Title: Affinity-isolated mitochondria from Arabidopsis thaliana root cultures compared with a wild-type mock isolation

In mRACE, mitochondria carry an outer-membrane anchor protein (MTF) that is biotinylated in the cell by a co-expressed biotin ligase, allowing them to be pulled out of a crude homogenate on streptavidin-coated beads. Arabidopsis root cultures expressing the system were homogenized, filtered and captured this way, and wild-type root cultures lacking MTF went through the same steps as a negative control. Proteins higher in the labelled samples are those specifically retrieved with the tagged organelles.

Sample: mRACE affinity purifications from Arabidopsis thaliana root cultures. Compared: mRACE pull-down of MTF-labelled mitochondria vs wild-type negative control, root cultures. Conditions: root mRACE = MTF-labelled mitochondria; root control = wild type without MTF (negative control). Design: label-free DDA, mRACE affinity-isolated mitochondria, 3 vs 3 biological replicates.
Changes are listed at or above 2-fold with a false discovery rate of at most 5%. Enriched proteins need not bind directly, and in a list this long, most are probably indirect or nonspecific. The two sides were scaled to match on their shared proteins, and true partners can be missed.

Of 4080 proteins compared, 290 were enriched.

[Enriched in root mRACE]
- AT1G66590 cytochrome c oxidase 19-2,A. THALIANA CYTOCHROME C OXIDASE 19-2  14×, 3/3 agree
- LIP2 Octanoyltransferase LIP2, mitochondrial  12×, 3/3 agree
- AT4G00800.1  10×, 3/3 agree
- At3g51660 Tautomerase/MIF superfamily protein  10×, 2/2 agree
- RBG2 Glycine-rich RNA-binding protein 2, mitochondrial  8.4×, 3/3 agree
- AT4G13330 S-adenosyl-L-methionine-dependent methyltransferases superfamily protein  7.9×, 3/3 agree
- At3g15020 Malate dehydrogenase 2, mitochondrial  7.3×, 3/3 agree
- GGAT1 Glutamate--glyoxylate aminotransferase 1  6.6×, 3/3 agree
- At3g03150 (thale cress) hypothetical protein  6.3×, 3/3 agree
- GDH3 Glycine cleavage system H protein 3, mitochondrial  6.3×, 3/3 agree
- D2HGDH D-2-hydroxyglutarate dehydrogenase, mitochondrial  5.9×, 3/3 agree
- HPR Glycerate dehydrogenase HPR, peroxisomal  5.7×, 3/3 agree
- MFDR NADPH:adrenodoxin oxidoreductase, mitochondrial  5.5×, 3/3 agree
- SAT3 Serine acetyltransferase 3, mitochondrial  5.5×, 3/3 agree
- ICDH Peroxisomal isocitrate dehydrogenase [NADP]  5.4×, 3/3 agree
- AT5G24165 (thale cress) hypothetical protein  5.3×, 3/3 agree
- NADP-ME4 NADP-dependent malic enzyme 4, chloroplastic  5.1×, 3/3 agree
- DLD D-lactate dehydrogenase [cytochrome], mitochondrial  5.1×, 3/3 agree
- OVA7 Serine--tRNA ligase, chloroplastic/mitochondrial  5×, 3/3 agree
- L2HGDH L-2-hydroxyglutarate dehydrogenase, mitochondrial  5×, 3/3 agree
- MFDX2 Adrenodoxin-like protein 2, mitochondrial  4.9×, 3/3 agree
- BOLA4 Protein BOLA4, chloroplastic/mitochondrial  4.8×, 3/3 agree
- AT5G37530.2 NAD(P)-binding Rossmann-fold superfamily protein  4.8×, 3/3 agree
- AGT1 Serine--glyoxylate aminotransferase  4.7×, 3/3 agree
- NTR1 Thioredoxin reductase 1, mitochondrial  4.7×, 3/3 agree
- KPHMT2 3-methyl-2-oxobutanoate hydroxymethyltransferase 2, mitochondrial  4.7×, 3/3 agree
- At1g04900 NADH dehydrogenase ubiquinone complex I%2C assembly factor-like protein (DUF185)  4.6×, 3/3 agree
- SAG21 Protein SENESCENCE-ASSOCIATED GENE 21, mitochondrial  4.6×, 3/3 agree
- GLO1 Glycolate oxidase 1  4.5×, 3/3 agree
- At5g02130 Short and Swollen Root 1  4.5×, 3/3 agree
- AT2G43720 FAM136A-like protein (DUF842)  4.4×, 3/3 agree
- CSY4 Citrate synthase 4, mitochondrial  4.4×, 3/3 agree
- At5g66720 Probable protein phosphatase 2C 80  4.3×, 3/3 agree
- At5g66985 At5g66985  4.2×, 3/3 agree
- PCO3 Plant cysteine oxidase 3  4.1×, 3/3 agree
- MIA40 Mitochondrial intermembrane space import and assembly protein 40 homolog  4.1×, 3/3 agree
- AT2G23370 cyclin delta-3  4.1×, 3/3 agree
- ALAAT2 Alanine aminotransferase 2, mitochondrial  4×, 3/3 agree
- FAHD1 Oxaloacetate tautomerase FAHD1, mitochondrial  4×, 3/3 agree
- At4g16800 Probable enoyl-CoA hydratase 2, mitochondrial  4×, 3/3 agree
- DELTA-OAT Ornithine aminotransferase, mitochondrial  3.9×, 3/3 agree
- AT2G41600 Mitochondrial glycoprotein family protein  3.9×, 3/3 agree
- AT5G44730 Haloacid dehalogenase-like hydrolase (HAD) superfamily protein  3.9×, 3/3 agree
- At3g55605 Mitochondrial glycoprotein family protein  3.9×, 3/3 agree
- At5g47540 Putative MO25-like protein At5g47540  3.9×, 3/3 agree
- At5g23250 Succinate--CoA ligase [ADP-forming] subunit alpha-2, mitochondrial  3.9×, 3/3 agree
- At5g16060 Cytochrome c oxidase biogenesis protein Cmc1-like protein  3.9×, 3/3 agree
- At5g02050 Mitochondrial glycoprotein family protein  3.9×, 3/3 agree
- AT3G62810 complex 1 family protein / LVR family protein  3.9×, 3/3 agree
- At3g52570 alpha/beta-Hydrolases superfamily protein  3.9×, 3/3 agree
- CYP19-3 Peptidyl-prolyl cis-trans isomerase CYP19-3  3.9×, 3/3 agree
- ACO2 Aconitate hydratase 2, mitochondrial  3.8×, 3/3 agree
- OPR3 12-oxophytodienoate reductase 3  3.8×, 3/3 agree
- BOLA1 Protein BOLA1, chloroplastic  3.7×, 3/3 agree
- SDHAF2 Succinate dehydrogenase assembly factor 2, mitochondrial  3.7×, 3/3 agree
- FH Frataxin, mitochondrial  3.7×, 3/3 agree
- DHFS Dihydrofolate synthetase  3.7×, 3/3 agree
- AT3G18370.1  3.7×, 3/3 agree
- APXS L-ascorbate peroxidase S, chloroplastic/mitochondrial  3.7×, 3/3 agree
- CYTC-2 Cytochrome c-2  3.7×, 3/3 agree
- ASP1 Aspartate aminotransferase, mitochondrial  3.7×, 3/3 agree
- RUG3 RCC1 domain-containing protein RUG3, mitochondrial  3.7×, 3/3 agree
- SIGA RNA polymerase sigma factor sigA  3.6×, 3/3 agree
- MSD1 Superoxide dismutase [Mn] 1, mitochondrial  3.6×, 3/3 agree
- At4g20930 Probable 3-hydroxyisobutyrate dehydrogenase, mitochondrial  3.6×, 3/3 agree
- At5g67490 succinate dehydrogenase assembly factor  3.6×, 3/3 agree
- CPN10 10 kDa chaperonin, mitochondrial  3.6×, 3/3 agree
- PUMP5 Mitochondrial uncoupling protein 5  3.6×, 3/3 agree
- At3g19508 LYR motif-containing protein At3g19508  3.6×, 3/3 agree
- ACO3 Aconitate hydratase 3, mitochondrial  3.6×, 3/3 agree
- AT4G26310 elongation factor P (EF-P) family protein  3.5×, 3/3 agree
- AT2G17930.1 Phosphatidylinositol 3- and 4-kinase family protein with FAT domain-containing protein  3.5×, 3/3 agree
- HSCB Iron-sulfur cluster co-chaperone protein HscB homolog  3.5×, 3/3 agree
- CBR2 NADH-cytochrome b5 reductase-like protein  3.5×, 3/3 agree
- AT5G04750.1 F1F0-ATPase inhibitor protein  3.5×, 3/3 agree
- SDRA Short-chain dehydrogenase/reductase SDRA  3.5×, 3/3 agree
- GDCST Aminomethyltransferase, mitochondrial  3.5×, 3/3 agree
- NAD-ME2 NAD-dependent malic enzyme 2, mitochondrial  3.4×, 3/3 agree
- At2g20420 Succinate--CoA ligase [ADP-forming] subunit beta, mitochondrial  3.4×, 3/3 agree
- RAD52-1 DNA repair RAD52-like protein 1, mitochondrial  3.4×, 3/3 agree
- AT3G15290 3-hydroxyacyl-CoA dehydrogenase family protein  3.3×, 3/3 agree
- At4g20150 excitatory amino acid transporter  3.3×, 3/3 agree
- FOLD1 Bifunctional protein FolD 1, mitochondrial  3.3×, 3/3 agree
- OM64 Outer envelope protein 64, mitochondrial  3.3×, 3/3 agree
- ACX4 Acyl-coenzyme A oxidase 4, peroxisomal  3.3×, 3/3 agree
- At4g12130 Putative transferase At4g12130, mitochondrial  3.3×, 3/3 agree
- NTR2 Thioredoxin reductase 2  3.3×, 3/3 agree
- FDH1 Formate dehydrogenase, chloroplastic/mitochondrial  3.3×, 3/3 agree
- NIFU4 NifU-like protein 4, mitochondrial  3.3×, 3/3 agree
- ALDH12A1 Delta-1-pyrroline-5-carboxylate dehydrogenase 12A1, mitochondrial  3.2×, 3/3 agree
- CNX3 Cyclic pyranopterin monophosphate synthase, mitochondrial  3.2×, 3/3 agree
- AT5G41970.1 Metal-dependent protein hydrolase  3.2×, 3/3 agree
- POP2 Gamma-aminobutyrate transaminase POP2, mitochondrial  3.2×, 3/3 agree
- At1g14060 GCK domain-containing protein  3.2×, 3/3 agree
- CAT3 Catalase-3  3.2×, 3/3 agree
- BCHC2 BEACH domain-containing protein C2  3.2×, 3/3 agree
- At5g08300 Succinate--CoA ligase [ADP-forming] subunit alpha-1, mitochondrial  3.2×, 3/3 agree
- AT5G58005 Cytochrome c oxidase%2C subunit Vib family protein  3.2×, 3/3 agree
- PRXIIF Peroxiredoxin-2F, mitochondrial  3.2×, 3/3 agree
- OASC Cysteine synthase, mitochondrial  3.2×, 3/3 agree
- At4g35905 Trm112p-like protein  3.1×, 3/3 agree
- MitHPPK/DHPS Folate synthesis bifunctional protein, mitochondrial  3.1×, 3/3 agree
- AT4G04180 P-loop containing nucleoside triphosphate hydrolases superfamily protein  3.1×, 3/3 agree
- CYTC-1 Cytochrome c-1  3.1×, 3/3 agree
- At3g60510 3-hydroxyisobutyryl-CoA hydrolase-like protein 1, mitochondrial  3.1×, 3/3 agree
- NDPK3 Nucleoside diphosphate kinase III, chloroplastic/mitochondrial  3.1×, 3/3 agree
- AT5G61220 LYR family of Fe/S cluster biogenesis protein  3.1×, 3/3 agree
- GLO2 Glycolate oxidase 2  3.1×, 3/3 agree
- HMGCL Hydroxymethylglutaryl-CoA lyase, mitochondrial  3.1×, 3/3 agree
- At1g53240 Malate dehydrogenase 1, mitochondrial  3.1×, 3/3 agree
- GLX2-4 Probable hydroxyacylglutathione hydrolase 2, chloroplastic  3.1×, 3/3 agree
- AT5G15320 ATP synthase E chain  3.1×, 3/3 agree
- ISU1 Iron-sulfur cluster assembly protein 1  3.1×, 3/3 agree
- At5g65880 transmembrane protein  3.1×, 3/3 agree
- At5g27760 Hypoxia-responsive family protein  3.1×, 3/3 agree
- ERS1 Ethylene response sensor 1  3×, 3/3 agree
- MTACP2 Acyl carrier protein 2, mitochondrial  3×, 3/3 agree
- INVA Alkaline/neutral invertase A, mitochondrial  3×, 3/3 agree
- GLO5 Glycolate oxidase 3  3×, 3/3 agree
- At2g35010 Thioredoxin O1, mitochondrial  3×, 3/3 agree
- At1g07040 2-oxoadipate dioxygenase/decarboxylase, chloroplastic  3×, 3/3 agree
- ALDH2B4 Aldehyde dehydrogenase family 2 member B4, mitochondrial  3×, 3/3 agree
- COX6A Cytochrome c oxidase subunit 6a, mitochondrial  3×, 3/3 agree
- GRXS12 Monothiol glutaredoxin-S12, chloroplastic  3×, 3/3 agree
- AT4G28070 AFG1-like ATPase family protein  3×, 3/3 agree
- AT5G63620.1 GroES-like zinc-binding alcohol dehydrogenase family protein  3×, 3/3 agree
- At3g45770 Enoyl-[acyl-carrier-protein] reductase, mitochondrial  3×, 3/3 agree
- CHX14 Cation/H(+) antiporter 14  3×, 3/3 agree
- At5g17280 oxidoreductase-like protein%2C amino-terminal protein  3×, 3/3 agree
- UEV1B Ubiquitin-conjugating enzyme E2 variant 1B  3×, 3/3 agree
- KAT1 3-ketoacyl-CoA thiolase 1, peroxisomal  3×, 3/3 agree
- At4g27740 Protein yippee-like At4g27740  3×, 3/3 agree
- cox2arabC  2.9×, 3/3 agree
- BCDH BETA1 2-oxoisovalerate dehydrogenase subunit beta 1, mitochondrial  2.9×, 3/3 agree
- ALDH5F1 Succinate-semialdehyde dehydrogenase, mitochondrial  2.9×, 3/3 agree
- CSY3 Citrate synthase 3, peroxisomal  2.9×, 3/3 agree
- ECH2 Enoyl-CoA hydratase 2, peroxisomal  2.9×, 3/3 agree
- NQR NADPH:quinone oxidoreductase  2.9×, 3/3 agree
- At1g23100 GroES-like family protein  2.9×, 3/3 agree
- IDH2 Isocitrate dehydrogenase [NAD] regulatory subunit 2, mitochondrial  2.9×, 3/3 agree
- NIFU5 NifU-like protein 5, mitochondrial  2.9×, 3/3 agree
- IF3-1 Translation initiation factor IF3-1, mitochondrial  2.8×, 3/3 agree
- At1g16000 GAG1At protein  2.8×, 3/3 agree
- ETFB Electron transfer flavoprotein subunit beta, mitochondrial  2.8×, 3/3 agree
- EFTS Elongation factor Ts, mitochondrial  2.8×, 3/3 agree
- 4CLL5 Peroxisomal OPC-8:0-CoA ligase 1  2.8×, 3/3 agree
- CHY1 3-hydroxyisobutyryl-CoA hydrolase 1  2.8×, 3/3 agree
- GRXS15 Monothiol glutaredoxin-S15, mitochondrial  2.8×, 3/3 agree
- ASP3 Aspartate aminotransferase 3, chloroplastic  2.8×, 3/3 agree
- NIFS1 Cysteine desulfurase, mitochondrial  2.8×, 3/3 agree
- Mge1 GrpE protein homolog 1, mitochondrial  2.8×, 3/3 agree
- ETFA Electron transfer flavoprotein subunit alpha, mitochondrial  2.8×, 3/3 agree
- MCU2 Calcium uniporter protein 2, mitochondrial  2.8×, 3/3 agree
- AT3G29010 Biotin/lipoate A/B protein ligase family  2.8×, 3/3 agree
- OVA5 Lysine--tRNA ligase, chloroplastic/mitochondrial  2.7×, 3/3 agree
- RBG5 Glycine-rich RNA-binding protein 5, mitochondrial  2.7×, 3/3 agree
- At2g25830 Probable transcriptional regulatory protein At2g25830  2.7×, 3/3 agree
- COX5B-1 Cytochrome c oxidase subunit 5b-1, mitochondrial  2.7×, 3/3 agree
- PDH2 Pyruvate dehydrogenase E1 component subunit beta-1, mitochondrial  2.7×, 3/3 agree
- AT3G01130 ATP synthase E chain  2.7×, 3/3 agree
- AGT2 Alanine--glyoxylate aminotransferase 2 homolog 1, mitochondrial  2.7×, 3/3 agree
- At1g22800 Putative methyltransferase At1g22800, mitochondrial  2.7×, 3/3 agree
- At5g14590 Isocitrate dehydrogenase [NADP], chloroplastic/mitochondrial  2.7×, 3/3 agree
- UP3 Stress-response A/B barrel domain-containing protein UP3  2.7×, 3/3 agree
- PED1 3-ketoacyl-CoA thiolase 2, peroxisomal  2.7×, 3/3 agree
- At3g46100 Histidine--tRNA ligase, chloroplastic/mitochondrial  2.7×, 3/3 agree
- IVD Isovaleryl-CoA dehydrogenase, mitochondrial  2.7×, 3/3 agree
- ALDH6B2 Methylmalonate-semialdehyde dehydrogenase [acylating], mitochondrial  2.7×, 3/3 agree
- ACX3 Acyl-coenzyme A oxidase 3, peroxisomal  2.7×, 3/3 agree
- ALAAT1 Alanine aminotransferase 1, mitochondrial  2.7×, 3/3 agree
- PDL2 Pterin-4-alpha-carbinolamine dehydratase 2, mitochondrial  2.7×, 3/3 agree
- nad2arabC  2.7×, 3/3 agree
- At5g03905 Iron-sulfur assembly protein IscA-like 2, mitochondrial  2.7×, 3/3 agree
- Mge2 GrpE protein homolog 2, mitochondrial  2.7×, 3/3 agree
- CSY2 Citrate synthase 2, peroxisomal  2.6×, 3/3 agree
- NAD-ME1 NAD-dependent malic enzyme 1, mitochondrial  2.6×, 3/3 agree
- AT1G31160 HISTIDINE TRIAD NUCLEOTIDE-BINDING 2  2.6×, 3/3 agree
- CBSX3 CBS domain-containing protein CBSX3, mitochondrial  2.6×, 3/3 agree
- LPD1 Dihydrolipoyl dehydrogenase 1, mitochondrial  2.6×, 3/3 agree
- FUM1 Fumarate hydratase 1, mitochondrial  2.6×, 3/3 agree
- AT1G67950 RNA-binding (RRM/RBD/RNP motifs) family protein  2.6×, 3/3 agree
- IAR4 Pyruvate dehydrogenase E1 component subunit alpha-2, mitochondrial  2.6×, 3/3 agree
- GLDP2 Glycine dehydrogenase (decarboxylating) 2, mitochondrial  2.6×, 3/3 agree
- At1g76060 EMBRYO DEFECTIVE 1793  2.5×, 3/3 agree
- At2g40800 import inner membrane translocase subunit  2.5×, 3/3 agree
- IDH1 Isocitrate dehydrogenase [NAD] regulatory subunit 1, mitochondrial  2.5×, 3/3 agree
- HSP70-10 Heat shock 70 kDa protein 10, mitochondrial  2.5×, 3/3 agree
- AT3G28700 NADH dehydrogenase ubiquinone complex I%2C assembly factor-like protein (DUF185)  2.5×, 3/3 agree
- APUM13 Putative pumilio homolog 13  2.5×, 3/3 agree
- TIM10 Mitochondrial import inner membrane translocase subunit TIM10  2.5×, 3/3 agree
- DCD Bifunctional D-cysteine desulfhydrase/1-aminocyclopropane-1-carboxylate deaminase, mitochondrial  2.5×, 3/3 agree
- SOX Sulfite oxidase  2.5×, 3/3 agree
- GSTT1 Glutathione S-transferase T1  2.5×, 3/3 agree
- STR1 Thiosulfate/3-mercaptopyruvate sulfurtransferase 1, mitochondrial  2.5×, 3/3 agree
- UMK2 Probable UMP-CMP kinase 2  2.5×, 3/3 agree
- At5g47030 ATP synthase subunit delta', mitochondrial  2.5×, 3/3 agree
- At1g28510 Optic atrophy 3 protein (OPA3)  2.5×, 3/3 agree
- E1 ALPHA Pyruvate dehydrogenase E1 component subunit alpha-1, mitochondrial  2.5×, 3/3 agree
- LON1 Lon protease homolog 1, mitochondrial  2.5×, 3/3 agree
- DCI1 Delta(3,5)-Delta(2,4)-dienoyl-CoA isomerase, peroxisomal  2.5×, 3/3 agree
- AT2G20390 cytochrome oxidase complex assembly protein  2.5×, 3/3 agree
- At2g35900 Mal d 1-associated protein  2.5×, 3/3 agree
- AT2G35736 Uncharacterized protein  2.5×, 3/3 agree
- At5g65750 2-oxoglutarate dehydrogenase%2C E1 component  2.5×, 3/3 agree
- At1g02370 Pentatricopeptide repeat-containing protein At1g02370, mitochondrial  2.5×, 3/3 agree
- COX17-2/COX17-1 Cytochrome c oxidase copper chaperone 2  2.5×, 3/3 agree
- MFP2 Peroxisomal fatty acid beta-oxidation multifunctional protein MFP2  2.4×, 3/3 agree
- CCR4-6 Carbon catabolite repressor protein 4 homolog 6  2.4×, 3/3 agree
- IMP1A Mitochondrial ATP-independent inner membrane protease subunit 1a  2.4×, 3/3 agree
- ATI1 ATG8-interacting protein 1  2.4×, 3/3 agree
- AT5G42150.1 Glutathione S-transferase family protein  2.4×, 3/3 agree
- IDH5 Isocitrate dehydrogenase [NAD] catalytic subunit 5, mitochondrial  2.4×, 3/3 agree
- At1g54220 Dihydrolipoyllysine-residue acetyltransferase component 3 of pyruvate dehydrogenase complex, mitochondrial  2.4×, 3/3 agree
- CPN60 Chaperonin CPN60, mitochondrial  2.4×, 3/3 agree
- AT3G47630 translocator assembly/maintenance protein  2.4×, 3/3 agree
- At3g13930 Dihydrolipoyllysine-residue acetyltransferase component 2 of pyruvate dehydrogenase complex, mitochondrial  2.4×, 3/3 agree
- AT5G59613.2 ATP synthase  2.4×, 3/3 agree
- At3g01800 Ribosome recycling factor  2.4×, 3/3 agree
- At1g55890 Small ribosomal subunit protein mS78 (rPPR3a)  2.4×, 3/3 agree
- TIM23-2 Mitochondrial import inner membrane translocase subunit TIM23-2  2.4×, 3/3 agree
- At4g13360 3-hydroxyisobutyryl-CoA hydrolase-like protein 3, mitochondrial  2.4×, 3/3 agree
- ACH2 Acyl-CoA hydrolase 2  2.4×, 3/3 agree
- PDK [Pyruvate dehydrogenase (acetyl-transferring)] kinase, mitochondrial  2.4×, 3/3 agree
- TIM9 Mitochondrial import inner membrane translocase subunit TIM9  2.4×, 3/3 agree
- NDT2 Nicotinamide adenine dinucleotide transporter 2, mitochondrial  2.4×, 3/3 agree
- PHB2 Prohibitin-2, mitochondrial  2.4×, 3/3 agree
- At2g31490 neuronal acetylcholine receptor subunit alpha-5  2.3×, 3/3 agree
- 4CLL7 4-coumarate--CoA ligase-like 7  2.3×, 3/3 agree
- At2g46540 fiber  2.3×, 3/3 agree
- LTA3 Dihydrolipoyllysine-residue acetyltransferase component 1 of pyruvate dehydrogenase complex, mitochondrial  2.3×, 3/3 agree
- ADK1 Adenylate kinase 4  2.3×, 3/3 agree
- SPS3 Solanesyl diphosphate synthase 3, chloroplastic/mitochondrial  2.3×, 3/3 agree
- LPD2 Dihydrolipoyl dehydrogenase 2, mitochondrial  2.3×, 3/3 agree
- At4g29480 Mitochondrial ATP synthase subunit G protein  2.3×, 3/3 agree
- MDAR5 Monodehydroascorbate reductase, chloroplastic/mitochondrial  2.3×, 3/3 agree
- AT3G55410 2-oxoglutarate dehydrogenase%2C E1 component  2.3×, 3/3 agree
- At5g47570 NADH dehydrogenase [ubiquinone] 1 beta subcomplex subunit 8, mitochondrial  2.3×, 3/3 agree
- AT5G15640 Mitochondrial substrate carrier family protein  2.3×, 3/3 agree
- COX6B-1 Cytochrome c oxidase subunit 6b-1  2.3×, 3/3 agree
- TIM8 Mitochondrial import inner membrane translocase subunit TIM8  2.3×, 3/3 agree
- At1g17350 Probable complex I intermediate-associated protein 30  2.3×, 3/3 agree
- AT5G64400 CHCH domain protein  2.3×, 3/3 agree
- At2g33585 subtilisin-like protease  2.3×, 3/3 agree
- MIRO1 Mitochondrial Rho GTPase 1  2.3×, 3/3 agree
- AT1G08220 ATPase complex subunit  2.2×, 3/3 agree
- At3g13860 Chaperonin CPN60-like 2, mitochondrial  2.2×, 3/3 agree
- At1g51650 ATP synthase subunit epsilon, mitochondrial  2.2×, 3/3 agree
- AT3G56430.1 import inner membrane translocase subunit  2.2×, 3/3 agree
- AT1G55450 S-adenosyl-L-methionine-dependent methyltransferases superfamily protein  2.2×, 3/3 agree
- TOM6 Mitochondrial import receptor subunit TOM6 homolog  2.2×, 3/3 agree
- BCE2 Lipoamide acyltransferase component of branched-chain alpha-keto acid dehydrogenase complex, mitochondrial  2.2×, 3/3 agree
- CLPP2 ATP-dependent Clp protease proteolytic subunit 2, mitochondrial  2.2×, 3/3 agree
- nad7arabC  2.2×, 3/3 agree
- MPC3 Mitochondrial pyruvate carrier 3  2.2×, 3/3 agree
- MIRO2 Mitochondrial Rho GTPase 2  2.2×, 3/3 agree
- MPC4 Mitochondrial pyruvate carrier 4  2.2×, 3/3 agree
- AAE7 Acetate/butyrate--CoA ligase AAE7, peroxisomal  2.2×, 3/3 agree
- TIM13 Mitochondrial import inner membrane translocase subunit TIM13  2.2×, 3/3 agree
- CLPB4 Chaperone protein ClpB4, mitochondrial  2.2×, 3/3 agree
- MTX1 Mitochondrial outer membrane import complex protein METAXIN  2.2×, 3/3 agree
- ETFQO Electron transfer flavoprotein-ubiquinone oxidoreductase, mitochondrial  2.2×, 3/3 agree
- At3g15590 Pentatricopeptide repeat-containing protein At3g15590, mitochondrial  2.2×, 3/3 agree
- AT1G49670.1  2.2×, 3/3 agree
- At2g33210 Chaperonin CPN60-like 1, mitochondrial  2.1×, 3/3 agree
- AT2G19680 Mitochondrial ATP synthase subunit G protein  2.1×, 3/3 agree
- IDH6 Isocitrate dehydrogenase [NAD] catalytic subunit 6, mitochondrial  2.1×, 3/3 agree
- PHB3 Prohibitin-3, mitochondrial  2.1×, 3/3 agree
- QCR6-1 Cytochrome b-c1 complex subunit 6-1, mitochondrial  2.1×, 3/3 agree
- TUFA Elongation factor Tu, mitochondrial  2.1×, 3/3 agree
- ACX1 Peroxisomal acyl-coenzyme A oxidase 1  2.1×, 3/3 agree
- At4g12340 copper ion binding protein  2.1×, 3/3 agree
- TOM20-3 Mitochondrial import receptor subunit TOM20-3  2.1×, 3/3 agree
- GLDH L-galactono-1,4-lactone dehydrogenase, mitochondrial  2.1×, 3/3 agree
- At4g26910 Dihydrolipoyllysine-residue succinyltransferase component of 2-oxoglutarate dehydrogenase complex 2, mitochondrial  2.1×, 3/3 agree
- HXK2 Hexokinase-2  2.1×, 3/3 agree
- At5g55070 Dihydrolipoyllysine-residue succinyltransferase component of 2-oxoglutarate dehydrogenase complex 1, mitochondrial  2.1×, 3/3 agree
- UCRQ-2 Cytochrome b-c1 complex subunit 8-2, mitochondrial  2.1×, 3/3 agree
- At4g17650 Polyketide cyclase / dehydrase and lipid transport protein  2.1×, 3/3 agree
- At3g12260 NADH dehydrogenase [ubiquinone] 1 alpha subcomplex subunit 6  2.1×, 3/3 agree
- ALDH10A9 Aminoaldehyde dehydrogenase ALDH10A9, peroxisomal  2.1×, 3/3 agree
- MPPalpha2 Probable mitochondrial-processing peptidase subunit alpha-2, chloroplastic/mitochondrial  2.1×, 3/3 agree
- SDH1-1 Succinate dehydrogenase [ubiquinone] flavoprotein subunit 1, mitochondrial  2.1×, 3/3 agree
- CBSCBSPB3 CBS domain-containing protein CBSCBSPB3  2.1×, 3/3 agree
- At1g16700 NADH dehydrogenase [ubiquinone] iron-sulfur protein 8-B, mitochondrial  2.1×, 3/3 agree
- nad5arabC  2×, 3/3 agree
- At3g52300 ATP synthase subunit d, mitochondrial  2×, 3/3 agree
- QCR7-2 Cytochrome b-c1 complex subunit 7-2, mitochondrial  2×, 3/3 agree
- COQ3 Ubiquinone biosynthesis O-methyltransferase, mitochondrial  2×, 3/3 agree
- AT4G16450.2 NADH-ubiquinone oxidoreductase  2×, 3/3 agree
- SDH6 Succinate dehydrogenase subunit 6, mitochondrial  2×, 3/3 agree

Many enriched rows are mitochondrial, among them the cytochrome c oxidase assembly factor COX19, the lipoyl transferase LIP2, malate dehydrogenase 2, the adrenodoxin reductase–adrenodoxin pair (MFDR, MFDX2) and the D- and L-2-hydroxyglutarate dehydrogenases. Peroxisomal enzymes such as hydroxypyruvate reductase, peroxisomal NADP-isocitrate dehydrogenase and serine–glyoxylate aminotransferase are also enriched, reflecting peroxisomes that co-isolate with mitochondria. Ratios reflect enrichment over a mock capture rather than abundance.